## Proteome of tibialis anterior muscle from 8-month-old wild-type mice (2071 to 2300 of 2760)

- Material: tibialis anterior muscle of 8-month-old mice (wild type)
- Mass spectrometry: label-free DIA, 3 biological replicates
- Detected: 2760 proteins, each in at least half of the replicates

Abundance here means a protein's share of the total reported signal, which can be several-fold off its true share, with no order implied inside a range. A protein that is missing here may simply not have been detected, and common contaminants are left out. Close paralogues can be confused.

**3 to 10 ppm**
gene,accession,protein
Abcc1,O35379,Multidrug resistance-associated protein 1
Abcc4,E9Q236,ATP-binding cassette sub-family C member 4
Abi3bp,A0A338P6S8,ABI family member 3-binding protein
Acad11,Q80XL6,Acyl-CoA dehydrogenase family member 11
Actl6a,Q9Z2N8,Actin-like protein 6A
Actr10,Q9QZB7,Actin-related protein 10
Add1,Q9QYC0,Alpha-adducin
Add3,Q9QYB5,Gamma-adducin
Adi1,Q99JT9,Acireductone dioxygenase
Adprs,Q8CG72,ADP-ribosylhydrolase ARH3
Afdn,Q9QZQ1,Afadin
Afm,O89020,Afamin
Akap1,O08715,"A-kinase anchor protein 1, mitochondrial"
Aldh1l1,Q8R0Y6,Cytosolic 10-formyltetrahydrofolate dehydrogenase
Alpl,P09242,"Alkaline phosphatase, tissue-nonspecific isozyme"
Amy1,P00687,Alpha-amylase 1
Ap1g1,P22892,AP-1 complex subunit gamma-1
Ap1m1,P35585,AP-1 complex subunit mu-1
Arcn1,Q5XJY5,Coatomer subunit delta
Arf6,P62331,ADP-ribosylation factor 6
Arhgap17,Q3UIA2,Rho GTPase-activating protein 17
Arhgef6,Q8K4I3,Rho guanine nucleotide exchange factor 6
Art1,Q60935,GPI-linked NAD(P)(+)--arginine ADP-ribosyltransferase 1
Asah1,Q9WV54,Acid ceramidase
Asb14,Q8C6Y6,Ankyrin repeat and SOCS box protein 14
Atp5if1,O35143,"ATPase inhibitor, mitochondrial"
Atp6v1h,Q8BVE3,V-type proton ATPase subunit H
Atp8a1,P70704,Phospholipid-transporting ATPase IA
Atxn2,O70305,Ataxin-2
Aup1,P70295,Lipid droplet-regulating VLDL assembly factor AUP1
Bnip1,Q6QD59,Vesicle transport protein SEC20
Cacybp,Q9CXW3,Calcyclin-binding protein
Cap1,P40124,Adenylyl cyclase-associated protein 1
Caprin1,Q60865,Caprin-1
Cd151,O35566,CD151 antigen
CEFIP,D3Z1D3,Cardiac-enriched FHL2-interacting protein
Cfi,Q61129,Complement factor I
Chp1,P61022,Calcineurin B homologous protein 1
Ckap5,A2AGT5,Cytoskeleton-associated protein 5
Clic4,Q9QYB1,Chloride intracellular channel protein 4
Clpb,Q60649,Mitochondrial disaggregase
Clpx,Q9JHS4,"ATP-dependent clpX-like chaperone, mitochondrial"
Cmas,Q99KK2,N-acylneuraminate cytidylyltransferase
Cnksr1,A2A9K7,Connector enhancer of kinase suppressor of Ras 1
Cnn3,Q9DAW9,Calponin-3
Cnp,P16330,"2',3'-cyclic-nucleotide 3'-phosphodiesterase"
Comp,Q9R0G6,Cartilage oligomeric matrix protein
Comtd1,Q8BIG7,Catechol O-methyltransferase domain-containing protein 1
Copb1,Q9JIF7,Coatomer subunit beta
Copg1,Q9QZE5,Coatomer subunit gamma-1
Coro1b,Q9WUM3,Coronin-1B
Coro1c,Q9WUM4,Coronin-1C
Coro7,Q9D2V7,Coronin-7
Cradd,O88843,Death domain-containing protein CRADD
Crbn,Q8C7D2,Protein cereblon
Creg1,O88668,Protein CREG1
Csrp1,P97315,Cysteine and glycine-rich protein 1
Cstb,Q62426,Cystatin-B
Ctsl,P06797,Procathepsin L
Cttn,Q60598,Src substrate cortactin
Dctn4,Q8CBY8,Dynactin subunit 4
Dcun1d1,Q9QZ73,DCN1-like protein 1
Ddah2,Q99LD8,Putative hydrolase DDAH2
Dffa,O54786,DNA fragmentation factor subunit alpha
Dhrs7,Q9CXR1,Dehydrogenase/reductase SDR family member 7
Dlg1,Q811D0,Disks large homolog 1
Dpysl3,Q62188,Dihydropyrimidinase-related protein 3
Drg1,P32233,Developmentally-regulated GTP-binding protein 1
Dst,Q91ZU6,Dystonin
Eepd1,Q3TGW2,Endonuclease/exonuclease/phosphatase family domain-containing protein 1
Eif2b3,B1AUN2,"Eukaryotic translation initiation factor 2B, subunit 3"
Emd,O08579,Emerin
Epm2aip1,Q8VEH5,EPM2A-interacting protein 1
Faf1,P54731,FAS-associated factor 1
Fam98b,Q80VD1,Protein FAM98B
Fbxo6,Q9QZN4,F-box only protein 6
Fnta,Q61239,Protein farnesyltransferase/geranylgeranyltransferase type-1 subunit alpha
Fyco1,Q8VDC1,FYVE and coiled-coil domain-containing protein 1
Gadd45gip1,Q9CR59,Large ribosomal subunit protein mL64
Gamt,O35969,Guanidinoacetate N-methyltransferase
Ganc,Q8BVW0,Neutral alpha-glucosidase C
Gdpd1,Q9CRY7,Lysophospholipase D GDPD1
Get4,Q9D1H7,Golgi to ER traffic protein 4 homolog
Glrx2,Q923X4,"Glutaredoxin-2, mitochondrial"
Gmppa,Q922H4,Mannose-1-phosphate guanylyltransferase regulatory subunit alpha
Gmppb,Q8BTZ7,Mannose-1-phosphate guanylyltransferase catalytic subunit beta
Gorasp2,Q99JX3,Golgi reassembly-stacking protein 2
Grsf1,Q8C5Q4,G-rich sequence factor 1
Gstt1,Q64471,Glutathione S-transferase theta-1
Guf1,Q8C3X4,"Translation factor Guf1, mitochondrial"
H2-Q10,P01898,"H-2 class I histocompatibility antigen, Q10 alpha chain"
Hddc2,Q3SXD3,5'-deoxynucleotidase HDDC2
Hscb,Q8K3A0,Iron-sulfur cluster co-chaperone protein HscB
Hspa12a,Q8K0U4,Heat shock 70 kDa protein 12A
Huwe1,Q7TMY8,E3 ubiquitin-protein ligase HUWE1
Ighv5-17,A0A075B5R1,Immunoglobulin heavy variable 5-17
Igkv3-7,A0A075B5N9,Immunoglobulin kappa variable 3-7
Igkv9-124,A0A075B5K2,Immunoglobulin kappa chain variable 9-124
Igtp,Q9DCE9,Immunity-related GTPase family M protein 3
Ilf2,Q9CXY6,Interleukin enhancer-binding factor 2
Ilf3,Q9Z1X4,Interleukin enhancer-binding factor 3
Inhca,Q9DBD0,Inhibitor of carbonic anhydrase
Iscu,Q9D7P6,Iron-sulfur cluster assembly enzyme ISCU
Lama5,Q61001,Laminin subunit alpha-5
Larp1,Q6ZQ58,La-related protein 1
Lars2,Q8VDC0,"Probable leucine--tRNA ligase, mitochondrial"
Lclat1,Q3UN02,Lysocardiolipin acyltransferase 1
Lipt2,Q9D009,"Octanoyl-[acyl-carrier-protein]:protein N-octanoyltransferase LIPT2, mitochondrial"
Lpp,Q8BFW7,Lipoma-preferred partner homolog
Lrrc39,Q8BGI7,Leucine-rich repeat-containing protein 39
Mapkapk2,P49138,MAP kinase-activated protein kinase 2
Mapre2,Q8R001,Microtubule-associated protein RP/EB family member 2
Marcks,P26645,Myristoylated alanine-rich C-kinase substrate
Mars2,Q499X9,"Methionine--tRNA ligase, mitochondrial"
Mia3,Q8BI84,Transport and Golgi organization protein 1 homolog
Mipep,A6H611,Mitochondrial intermediate peptidase
Mix23,Q8R3Q6,Protein MIX23
Mrpl2,Q9D773,Large ribosomal subunit protein uL2m
Mrpl24,Q9CQ06,Large ribosomal subunit protein uL24m
Mrpl28,Q9D1B9,Large ribosomal subunit protein bL28m
Mrpl38,Q8K2M0,Large ribosomal subunit protein mL38
Mrpl4,Q9DCU6,Large ribosomal subunit protein uL4m
Mrpl46,Q9EQI8,Large ribosomal subunit protein mL46
Mrps14,Q9CR88,Small ribosomal subunit protein uS14m
Mrps18b,Q99N84,Small ribosomal subunit protein mS40
Mrps2,Q924T2,Small ribosomal subunit protein uS2m
Mrps30,Q9D0G0,Large ribosomal subunit protein mL65
Mrps6,P58064,Small ribosomal subunit protein bS6m
Msrb2,Q78J03,"Methionine-R-sulfoxide reductase B2, mitochondrial"
Mtch1,Q791T5,Mitochondrial carrier homolog 1
Mterf2,Q8BKY8,"Transcription termination factor 2, mitochondrial"
Mtfr1l,Q9CWE0,Mitochondrial fission regulator 1-like
Mtif2,Q91YJ5,"Translation initiation factor IF-2, mitochondrial"
Myadm,O35682,Myeloid-associated differentiation marker
Myh14,Q6URW6,Myosin-14
Myo18b,E9PV66,Myosin XVIIIb
Nadk2,Q8C5H8,"NAD kinase 2, mitochondrial"
Naprt,Q8CC86,Nicotinate phosphoribosyltransferase
Ndufaf2,Q59J78,NADH dehydrogenase [ubiquinone] 1 alpha subcomplex assembly factor 2
Ndufaf5,A2APY7,"Arginine-hydroxylase NDUFAF5, mitochondrial"
Nefh,P19246,Neurofilament heavy polypeptide
Nono,Q99K48,Non-POU domain-containing octamer-binding protein
Ntmt1,Q8R2U4,N-terminal Xaa-Pro-Lys N-methyltransferase 1
Nudc,O35685,Nuclear migration protein nudC
Nudcd1,Q6PIP5,NudC domain-containing protein 1
Nudcd2,Q9CQ48,NudC domain-containing protein 2
Nudt4,Q8R2U6,Diphosphoinositol polyphosphate phosphohydrolase 2
Odr4,Q4PJX1,Protein odr-4 homolog
Ogt,Q8CGY8,UDP-N-acetylglucosamine--peptide N-acetylglucosaminyltransferase 110 kDa subunit
Oma1,Q9D8H7,"Metalloendopeptidase OMA1, mitochondrial"
Ostf1,Q62422,Osteoclast-stimulating factor 1
Paip1,Q8VE62,Polyadenylate-binding protein-interacting protein 1
Pak2,Q8CIN4,Serine/threonine-protein kinase PAK 2
Pam16,Q9CQV1,Mitochondrial import inner membrane translocase subunit TIM16
Pcolce,Q61398,Procollagen C-endopeptidase enhancer 1
Pdia4,P08003,Protein disulfide-isomerase A4
Pelo,Q80X73,Protein pelota homolog
Pgam5,Q8BX10,"Serine/threonine-protein phosphatase PGAM5, mitochondrial"
Pgm3,Q9CYR6,Phosphoacetylglucosamine mutase
Pin4,Q9CWW6,Peptidyl-prolyl cis-trans isomerase NIMA-interacting 4
Pla2g7,Q60963,Platelet-activating factor acetylhydrolase
Pnpo,Q91XF0,Pyridoxine-5'-phosphate oxidase
Ppcs,Q8VDG5,Phosphopantothenate--cysteine ligase
Ppox,P51175,Protoporphyrinogen oxidase
Ppp6r3,Q922D4,Serine/threonine-protein phosphatase 6 regulatory subunit 3
Prnp,P04925,Major prion protein
Prob1,A0A087WR45,Proline-rich basic protein 1
Ptbp1,P17225,Polypyrimidine tract-binding protein 1
Pxmp2,P42925,Peroxisomal membrane protein 2
Q91V76,Q91V76,Ester hydrolase C11orf54 homolog
Qki,Q9QYS9,KH domain-containing RNA-binding protein QKI
Rab35,Q6PHN9,Ras-related protein Rab-35
Rab5b,P61021,Ras-related protein Rab-5B
Rala,P63321,Ras-related protein Ral-A
Rangap1,P46061,Ran GTPase-activating protein 1
Rap1gds1,E9Q912,Rap1 GTPase-GDP dissociation stimulator 1
Rbm24/Rbm38,D3Z4I3,RNA-binding protein 24
Reep1,Q8BGH4,Receptor expression-enhancing protein 1
Retreg3,Q9CQV4,Reticulophagy regulator 3
Rhog,P84096,Rho-related GTP-binding protein RhoG
Rock2,P70336,Rho-associated protein kinase 2
Rras2,P62071,Ras-related protein R-Ras2
Rwdd1,Q9CQK7,RWD domain-containing protein 1
Serhl,Q9EPB5,Serine hydrolase-like protein
Serpinf1,P97298,Pigment epithelium-derived factor
Sgta,Q8BJU0,Small glutamine-rich tetratricopeptide repeat-containing protein alpha
Shmt2,Q9CZN7,"Serine hydroxymethyltransferase, mitochondrial"
Slc25a51,Q5HZI9,Mitochondrial nicotinamide adenine dinucleotide transporter SLC25A51
Slc35b1,P97858,Solute carrier family 35 member B1
Snap23,O09044,Synaptosomal-associated protein 23
Snx5,Q9D8U8,Sorting nexin-5
Spcs3,Q6ZWQ7,Signal peptidase complex subunit 3
Spta1,P08032,"Spectrin alpha chain, erythrocytic 1"
Srp72,F8VQC1,Signal recognition particle subunit SRP72
Srsf10,Q9R0U0,Serine/arginine-rich splicing factor 10
Sun1,Q9D666,SUN domain-containing protein 1
Tango2,P54797,Transport and Golgi organization 2 homolog
Tbcel,Q8C5W3,Tubulin-specific chaperone cofactor E-like protein
Them6,Q80ZW2,Protein THEM6
Thtpa,Q8JZL3,Thiamine-triphosphatase
Timm22,Q9CQ85,Mitochondrial import inner membrane translocase subunit Tim22
Tmed4,Q8R1V4,Transmembrane emp24 domain-containing protein 4
Tmem126b,Q9D1R1,"Complex I assembly factor TMEM126B, mitochondrial"
Tmem33,Q9CR67,Transmembrane protein 33
Tmx1,Q8VBT0,Thioredoxin-related transmembrane protein 1
Tnc,Q80YX1,Tenascin
Tnni1,Q9WUZ5,"Troponin I, slow skeletal muscle"
Tnpo1,Q8BFY9,Transportin-1
Tomm34,Q9CYG7,Mitochondrial import receptor subunit TOM34
Trabd,Q99JY4,TraB domain-containing protein
Trappc5,Q9CQA1,Trafficking protein particle complex subunit 5
Ttc38,A3KMP2,Tetratricopeptide repeat protein 38
Twf1/Twf2,Q91YR1,Twinfilin-1
Uaca,Q8CGB3,Uveal autoantigen with coiled-coil domains and ankyrin repeats
Uba2,Q9Z1F9,SUMO-activating enzyme subunit 2
Ubap2l,Q80X50,Ubiquitin-associated protein 2-like
Ube2f,Q9CY34,NEDD8-conjugating enzyme UBE2F
Ublcp1,Q8BGR9,Ubiquitin-like domain-containing CTD phosphatase 1
Ubr3,Q5U430,E3 ubiquitin-protein ligase UBR3
Upf1,Q9EPU0,Regulator of nonsense transcripts 1
Uqcc5,Q8C1Q6,Ubiquinol-cytochrome c reductase complex assembly factor 5
Uros,P51163,Uroporphyrinogen-III synthase
Usp10,P52479,Ubiquitin carboxyl-terminal hydrolase 10
Vps13a,Q5H8C4,Intermembrane lipid transfer protein VPS13A
Vps36,Q91XD6,Vacuolar protein-sorting-associated protein 36
Vwa1,Q8R2Z5,von Willebrand factor A domain-containing protein 1
Wdr77,Q99J09,Methylosome protein WDR77
Xpo1,Q6P5F9,Exportin-1
Xpo7,Q9EPK7,Exportin-7
Yars2,Q8BYL4,"Tyrosine--tRNA ligase, mitochondrial"